== UTP--glucose-1-phosphate uridylyltransferase (UGP2) in Homo sapiens (entries 1 to 266 of 1334) ==

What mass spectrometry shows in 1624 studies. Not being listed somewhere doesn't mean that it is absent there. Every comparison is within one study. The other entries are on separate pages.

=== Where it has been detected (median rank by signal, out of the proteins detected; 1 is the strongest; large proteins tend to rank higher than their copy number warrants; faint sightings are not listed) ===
* stem cell-derived cerebral organoids  no. 12 of 5600 (1 study)
* cartilage chondrocytes  no. 18 of 3100 (1 study)
* placenta barrier model  no. 34 of 7000 (1 study)
* liver  no. 41 of 4700 (21 studies, middle half 28 to 59)
* hepatocytes  no. 36 of 3500 (7 studies, 18 to 97)
* primary hepatocytes  no. 47 of 4900 (3 studies, 40 to 64)
* embryonic stem cells  no. 76 of 7100 (6 studies, 20 to 290)
* H9 embryonic stem cells  no. 66 of 4600 (1 study)
* olfactory neuroepithelial cells  no. 55 of 2900 (1 study)
* liver spheroids  no. 62 of 3700 (2 studies)
* iPSC-derived cardioids  no. 72 of 4600 (1 study)
* iPS cells  no. 74 of 3400 (5 studies, 33 to 180)
* induced pluripotent stem cells  no. 110 of 7000 (20 studies, middle half 88 to 150)
* brain organoids (Homo sapiens with Oropouche virus)  no. 100 of 5200 (1 study)
* stem cell-derived cardiomyocyte aggregates  no. 88 of 4000 (1 study)
* hepatocyte spheroids  no. 90 of 3200 (3 studies, 59 to 110)
* osteoblasts  no. 140 of 7100 (1 study)
* synovial membrane  no. 160 of 7000 (1 study)
* patient-derived tumoroids  no. 160 of 6600 (1 study)
* nasal epithelium ALI culture (Homo sapiens with Severe acute respiratory syndrome coronavirus 2)  no. 130 of 4300 (1 study)
* nasal epithelium ALI culture  no. 130 of 4300 (1 study)
* iPSC-derived cardiomyocyte differentiation culture  no. 130 of 4400 (1 study)
* WM239A cells  no. 170 of 7200 (1 study)
* pluripotent stem cells  no. 160 of 5600 (1 study)
* ChiPS4 cells  no. 130 of 3900 (1 study)
* trophectoderm-like cells  no. 200 of 8600 (1 study)
* naive pluripotent stem cells  no. 140 of 4300 (1 study)
* subcutaneous adipose tissue  no. 120 of 3100 (4 studies, 89 to 120)
* 2-cell embryo  no. 180 of 6100 (1 study)
* colon goblet cells  no. 190 of 6800 (1 study)
* kidney tubular epithelial cells  no. 240 of 9200 (1 study)
* HSB-2 cells  no. 150 of 3300 (1 study)
* breast milk  no. 55 of 460 (1 study)
* iPSC-derived retinal pigment epithelium  no. 220 of 7600 (1 study)
* left atrium  no. 190 of 5300 (1 study)
* cardiac organoids  no. 190 of 5200 (2 studies, 160 to 220)
* HFFF-TERT fibroblasts (Homo sapiens with human cytomegalovirus)  no. 200 of 5800 (1 study)
* visceral adipose tissue  no. 120 of 2300 (3 studies, 87 to 140)
* prostate cancer organoids  no. 220 of 7100 (1 study)
* luminal progenitor cells  no. 200 of 5800 (1 study)
* iPSC-derived astrocytes (Homo sapiens with JC polyomavirus)  no. 230 of 7600 (1 study)
* meibomian gland carcinoma cells  no. 170 of 3800 (1 study)
* cultured breast cell line  no. 230 of 6900 (1 study)
* osteosarcoma cells  no. 230 of 7100 (1 study)
* right atrium  no. 210 of 5200 (2 studies, 200 to 220)
* neutrophils  no. 160 of 3100 (4 studies, 90 to 210)
* granulosa cells  no. 190 of 4000 (4 studies, 110 to 280)
* HFFF2 cells  no. 240 of 6700 (1 study)
* metastatic pancreatic ductal adenocarcinoma tumor  no. 250 of 7000 (1 study)
* soleus muscle  no. 210 of 4700 (2 studies, 120 to 290)
* myoblasts  no. 160 of 2700 (2 studies, 140 to 170)
* Caco-2 cells (Homo sapiens with Severe acute respiratory syndrome coronavirus 2)  no. 220 of 5100 (4 studies, 110 to 570)
* myoblasts (Homo sapiens with Zika virus)  no. 170 of 3300 (1 study)
* left ventricle  no. 220 of 5000 (5 studies, 160 to 460)
* germinal vesicle oocytes  no. 240 of 6000 (1 study)
* retinal pigment epithelium  no. 260 of 7100 (1 study)
* intestinal organoid monolayers (Homo sapiens with microbial community)  no. 250 of 6300 (1 study)
* skeletal muscle  no. 150 of 2100 (17 studies, middle half 110 to 160)
* iPSC-derived cardiomyocytes  no. 220 of 4600 (8 studies, middle half 140 to 320)
* fibroblasts (Homo sapiens with Murine respirovirus)  no. 280 of 7300 (1 study)
* oocytes  no. 140 of 1900 (1 study)
* endometrial stromal cells  no. 120 of 1300 (1 study)
* mesangial cells  no. 270 of 6800 (1 study)
* peripheral blood leukocytes  no. 210 of 4100 (1 study)
* blood neutrophils  no. 190 of 3500 (10 studies, middle half 170 to 250)
* low-density neutrophils  no. 190 of 3200 (1 study)
* NT2 cells  no. 260 of 6100 (2 studies, 160 to 370)
* intestinal epithelial cell monolayers  no. 250 of 5500 (1 study)
* 1BR3-hTERT cells  no. 290 of 7400 (1 study)
* OE19 cells  no. 190 of 3200 (1 study)
* BJ fibroblasts  no. 170 of 2500 (1 study)
* mature monocyte-derived dendritic cells  no. 210 of 3800 (1 study)
* vertebra  no. 260 of 5700 (1 study)
* pericytes  no. 280 of 6500 (1 study)
* pleura  no. 260 of 5500 (1 study)
* ALL-SIL cells  no. 200 of 3300 (1 study)
* skull bone marrow  no. 230 of 4300 (1 study)
* interventricular septum  no. 260 of 5400 (1 study)
* bronchial epithelial cells (Homo sapiens with Severe acute respiratory syndrome-related coronavirus)  no. 260 of 5400 (1 study)
* cartilage  no. 90 of 620 (1 study)
* pelvis  no. 270 of 5400 (1 study)
* HFFF2 cells (Homo sapiens with Human betaherpesvirus 5)  no. 300 of 6800 (1 study)
* trophoblast stem cells  no. 260 of 5200 (2 studies, 160 to 360)
* organotypic epidermis  no. 300 of 6700 (1 study)
* skeletal muscle fibers  no. 170 of 2200 (7 studies, 100 to 460)
* right ventricle myocardium  no. 190 of 2600 (1 study)
* amnion  no. 170 of 2100 (1 study)
* bone marrow mesenchymal stem cells  no. 230 of 4000 (3 studies, 34 to 310)
* CD34+ hematopoietic stem/progenitor cells  no. 310 of 7000 (1 study)
* regulatory T cells  no. 200 of 3100 (1 study)
* type 2 skeletal muscle fibers  no. 160 of 1900 (1 study)
* bile  no. 170 of 2000 (2 studies, 96 to 240)
* air-liquid interface bronchial epithelial cultures (Homo sapiens with Rhinovirus C)  no. 160 of 1900 (1 study)
* K029A cells  no. 310 of 6600 (1 study)
* coronary artery smooth muscle cells  no. 230 of 3800 (1 study)
* bone marrow stromal cells  no. 200 of 2800 (2 studies, 170 to 240)
* pericytes (Homo sapiens with Human immunodeficiency virus 1 with Severe acute respiratory syndrome coronavirus 2)  no. 310 of 6500 (1 study)
* colon mucosa  no. 230 of 3700 (4 studies, 190 to 300)
* HFFF-TERT fibroblasts  no. 320 of 6900 (2 studies, 260 to 380)
* monocyte-derived mature dendritic cells  no. 240 of 3900 (1 study)
* HLE-B3 cells  no. 270 of 4600 (1 study)
* lung microvascular endothelial cells  no. 270 of 4600 (1 study)
* HepaRG cells  no. 190 of 2200 (3 studies, 170 to 520)
* synovial fibroblasts  no. 310 of 6000 (1 study)
* type 1 skeletal muscle fibers  no. 170 of 1900 (1 study)
* bronchial epithelial cells (Homo sapiens with Severe acute respiratory syndrome coronavirus 2)  no. 290 of 5400 (1 study)
* pelvis bone marrow  no. 300 of 5500 (1 study)
* white blood cells  no. 190 of 2100 (2 studies, 160 to 210)
* melanoma  no. 350 of 7300 (3 studies, 320 to 690)
* HFFF-TERT fibroblasts (Homo sapiens with Vaccinia virus)  no. 340 of 6900 (2 studies, 270 to 410)
* muscle-tendon tissue  no. 220 of 3000 (1 study)
* mesenchymal stem cells  no. 280 of 4800 (4 studies, 160 to 1200)
* patient-derived glioblastoma cells  no. 260 of 4100 (1 study)
* HFFF-TERT fibroblasts (Homo sapiens with Human betaherpesvirus 5)  no. 340 of 7000 (2 studies, 280 to 410)
* monocyte-derived mature dendritic cells (Homo sapiens with Human alphaherpesvirus 1)  no. 260 of 3900 (1 study)
* lymphoma cell lines  no. 390 of 9100 (1 study)
* fibroblasts (Homo sapiens with human cytomegalovirus)  no. 340 of 6600 (1 study)
* blood platelets  no. 210 of 2600 (4 studies, 120 to 270)
* iPSC-derived neuronal cells  no. 360 of 7600 (1 study)
* 3D intestinal model (Homo sapiens with Entamoeba histolytica)  no. 150 of 1200 (1 study)
* cervical squamous cell carcinoma cells  no. 330 of 6300 (1 study)
* articular chondrocytes  no. 260 of 4000 (2 studies, 92 to 440)
* ERα-CALUX cells  no. 290 of 4700 (1 study)
* heart left ventricle  no. 240 of 3100 (5 studies, 100 to 340)
* vertebra bone marrow  no. 320 of 5400 (1 study)
* skin organoid epidermis  no. 370 of 7100 (1 study)
* adipocytes  no. 270 of 3700 (2 studies, 200 to 340)
* SW1463 cells  no. 410 of 8600 (1 study)
* LN-229 cells  no. 240 of 2900 (1 study)
* left ventricle myocardium  no. 230 of 2700 (2 studies, 130 to 340)
* QH cells  no. 260 of 3500 (1 study)
* 1321N1 cells  no. 470 of 11000 (1 study)
* 3D bone model  no. 260 of 3300 (1 study)
* gingival fibroblasts (Homo sapiens with Human alphaherpesvirus 1)  no. 320 of 5200 (1 study)
* MCF7 and T47D cells  no. 390 of 7400 (1 study)
* Caco-2 cells  no. 300 of 4500 (7 studies, 110 to 460)
* pericytes (Homo sapiens with Severe acute respiratory syndrome coronavirus 2)  no. 370 of 6500 (1 study)
* chorionic villi  no. 160 of 1100 (2 studies, 130 to 180)
* head and neck squamous cell carcinoma tumor  no. 440 of 9200 (1 study)
* SK-MEL-28 cells  no. 390 of 7000 (2 studies, 200 to 570)
* HepAD38 cells  no. 310 of 4400 (1 study)
* NT2-D1 cells  no. 320 of 4800 (1 study)
* iPSC-derived cardiac cells  no. 390 of 6800 (1 study)
* AML cells  no. 360 of 5800 (4 studies, 280 to 750)
* ovarian carcinoma  no. 320 of 4400 (1 study)
* SeAx cells  no. 280 of 3500 (1 study)
* liver endothelial cells  no. 440 of 8400 (1 study)
* blastocyst  no. 360 of 5800 (1 study)
* A549 cells (Homo sapiens with Simian adenovirus Y25 with Severe acute respiratory syndrome coronavirus 2)  no. 380 of 6400 (1 study)
* MCF7-TR cells  no. 270 of 3100 (1 study)
* brown adipocytes  no. 270 of 3100 (1 study)
* DLD-1 cells  no. 300 of 3800 (9 studies, middle half 240 to 340)
* HCCLM3 cells  no. 370 of 5800 (1 study)
* OCI-Ly1 cells  no. 440 of 7900 (1 study)
* dorsolateral prefrontal cortex  no. 260 of 2800 (1 study)
* upper respiratory tract swabs (Homo sapiens with Severe acute respiratory syndrome coronavirus 2)  no. 170 of 1200 (1 study)
* 2102Ep cells  no. 280 of 3200 (1 study)
* ACH-3P cells  no. 250 of 2600 (1 study)
* CD4+CCR6+ T cells  no. 350 of 5000 (1 study)
* naive T cells  no. 370 of 5400 (1 study)
* T-ALL cells  no. 440 of 7500 (1 study)
* heart  no. 270 of 2800 (5 studies, 110 to 580)
* limbal epithelial stem cells  no. 330 of 4100 (1 study)
* NALM-6 cells  no. 470 of 8100 (1 study)
* kidney tubulointerstitium  no. 430 of 6800 (1 study)
* lentoid bodies  no. 490 of 8700 (1 study)
* Calu-3 cells (Homo sapiens with Severe acute respiratory syndrome coronavirus 2)  no. 450 of 7400 (4 studies, 320 to 760)
* uterine fluid  no. 260 of 2400 (1 study)
* nasal mucosa  no. 260 of 2400 (2 studies, 180 to 340)
* glioblastoma tumor  no. 290 of 3100 (1 study)
* UPMM3 cells  no. 300 of 3200 (1 study)
* aortic smooth muscle cells  no. 380 of 5300 (1 study)
* dermal fibroblasts  no. 390 of 5300 (10 studies, middle half 270 to 660)
* OECM-1 cells  no. 430 of 6700 (1 study)
* conventional CD4+ T cells  no. 290 of 3000 (1 study)
* nucleus pulposus  no. 150 of 830 (1 study)
* NCI-H1568 cells  no. 450 of 7200 (1 study)
* U1 cells (Homo sapiens with Human immunodeficiency virus 1)  no. 430 of 6400 (1 study)
* U2OS cells  no. 370 of 4800 (20 studies, middle half 300 to 620)
* alveolar type 2 epithelial cells  no. 280 of 2600 (1 study)
* activated CD4+ T cells  no. 320 of 3400 (1 study)
* Hs68 cells  no. 190 of 1200 (1 study)
* temporal cortex  no. 380 of 4800 (2 studies, 300 to 460)
* skeletal muscle myotubes  no. 320 of 3400 (2 studies, 200 to 450)
* PEER cells  no. 320 of 3400 (1 study)
* lung tumor  no. 380 of 4700 (5 studies, 270 to 940)
* tumor interstitial fluid  no. 200 of 1400 (2 studies, 82 to 330)
* UPMM2 cells  no. 300 of 3000 (1 study)
* skull  no. 360 of 4200 (2 studies, 300 to 430)
* OKF6/TERT1 cells  no. 360 of 4100 (1 study)
* monocyte-derived mature dendritic cells (Homo sapiens with Human alphaherpesvirus 2)  no. 350 of 3900 (1 study)
* lung endothelial cells  no. 520 of 8500 (1 study)
* THP-1 macrophages (Homo sapiens with Vaccinia virus)  no. 480 of 7200 (1 study)
* monocyte-derived dendritic cells  no. 260 of 2100 (1 study)
* N/TERT keratinocytes  no. 380 of 4700 (1 study)
* metastatic tumor  no. 260 of 2100 (1 study)
* bronchial epithelial cells  no. 340 of 3700 (3 studies, 280 to 410)
* WI-38 cells  no. 280 of 2500 (1 study)
* ascending colon  no. 270 of 2300 (1 study)
* pancreatic tumor  no. 410 of 5100 (4 studies, 370 to 480)
* ovarian tumor  no. 490 of 7300 (3 studies, 480 to 550)
* hepatocyte-like cells  no. 330 of 3300 (1 study)
* EOL-1 cells  no. 440 of 5900 (1 study)
* iPSC-derived astrocytes  no. 470 of 6800 (4 studies, 130 to 760)
* 3D intestinal model  no. 190 of 1100 (1 study)
* iPSC-derived microglia  no. 400 of 4800 (4 studies, 280 to 560)
* mature monocyte-derived dendritic cells (Homo sapiens with human herpesvirus 1)  no. 350 of 3800 (1 study)
* NP/inner annulus fibrosus  no. 180 of 990 (1 study)
* EA.hy926 cells  no. 510 of 7900 (2 studies, 310 to 720)
* fibroblasts  no. 440 of 5700 (6 studies, 99 to 1200)
* tear fluid  no. 300 of 2700 (6 studies, 140 to 560)
* LS180 cells  no. 610 of 11000 (1 study)
* Huh7 cells (Homo sapiens with SARS coronavirus)  no. 470 of 6500 (1 study)
* brainstem  no. 370 of 4000 (1 study)
* kidney endothelial cells  no. 540 of 8500 (1 study)
* LPS141 cells  no. 480 of 6600 (1 study)
* colon  no. 390 of 4300 (9 studies, middle half 200 to 480)
* peripheral blood mononuclear cells  no. 460 of 5900 (5 studies, 190 to 640)
* pancreatic neuroendocrine neoplasm  no. 500 of 7000 (1 study)
* cortical organoids  no. 420 of 4900 (4 studies, 320 to 560)
* bone marrow mesenchymal stromal cells  no. 420 of 4800 (2 studies, 300 to 530)
* brain endothelial cells  no. 550 of 8500 (1 study)
* OV81.2 cells  no. 510 of 7200 (1 study)
* iPSC-derived midbrain progenitor cells  no. 500 of 6700 (1 study)
* pancreatic duct-like organoids  no. 440 of 5200 (2 studies, 420 to 460)
* platelets  no. 340 of 3100 (7 studies, 160 to 390)
* midbrain organoids  no. 400 of 4400 (2 studies, 370 to 430)
* memory T cells  no. 450 of 5500 (1 study)
* HFF-1 cells  no. 420 of 4700 (4 studies, 350 to 790)
* MDA-MB-468 cells  no. 460 of 5600 (5 studies, 280 to 860)
* RMG-1 cells  no. 310 of 2500 (1 study)
* breast  no. 290 of 2300 (6 studies, 130 to 510)
* AGS cells  no. 450 of 5300 (3 studies, 430 to 520)
* nasal secretions  no. 230 of 1400 (1 study)
* H1792 cells  no. 330 of 2900 (1 study)
* A549-hACE2 cells  no. 510 of 6700 (1 study)
* urothelial cells (Homo sapiens with BK polyomavirus)  no. 540 of 7500 (1 study)
* gingival crevicular fluid (Homo sapiens with microbial community)  no. 310 of 2500 (1 study)
* blood outgrowth endothelial cells  no. 570 of 8300 (1 study)
* dental pulp stem cells  no. 410 of 4400 (1 study)
* HUVEC  no. 490 of 6000 (7 studies, 320 to 1300)
* iPSC-derived neural cells  no. 570 of 8300 (1 study)
* SK-BR-3 cells  no. 470 of 5600 (3 studies, 410 to 1400)
* SGBS preadipocytes  no. 320 of 2600 (1 study)
* hepatic stellate cells  no. 510 of 6400 (1 study)
* CD4+ T cells  no. 460 of 5200 (4 studies, 360 to 3500)
* liver metastasis  no. 530 of 7000 (1 study)
* skin-derived mast cells  no. 410 of 4100 (1 study)
* embryo  no. 220 of 1200 (1 study)
* mature monocyte-derived dendritic cells (Homo sapiens with human herpesvirus 2)  no. 400 of 3800 (1 study)
* hippocampal graft (Homo sapiens with Mus musculus)  no. 560 of 7600 (1 study)
* H441 cells  no. 560 of 7600 (3 studies, 450 to 1000)
* CD8+ CAR-T cells  no. 510 of 6400 (1 study)
* urothelial cells  no. 560 of 7500 (1 study)
* HCA2 fibroblasts  no. 290 of 2000 (1 study)
* MV4-11 cells  no. 510 of 6300 (6 studies, 300 to 710)
* distal colon  no. 260 of 1600 (1 study)
* CHME3 cells  no. 400 of 3800 (1 study)
* cardiac fibroblasts  no. 370 of 3200 (2 studies, 330 to 400)
* kidney cortex  no. 360 of 3100 (3 studies, 310 to 620)
* embryoid bodies  no. 550 of 7200 (1 study)
* proximal colon  no. 260 of 1600 (1 study)
* left atrial appendage  no. 310 of 2200 (1 study)
* CD3+ T cells  no. 360 of 3100 (1 study)
* CD8+ T cell clones  no. 350 of 2800 (1 study)
* A549-hACE2 cells (Homo sapiens with Severe acute respiratory syndrome coronavirus 2)  no. 540 of 6700 (1 study)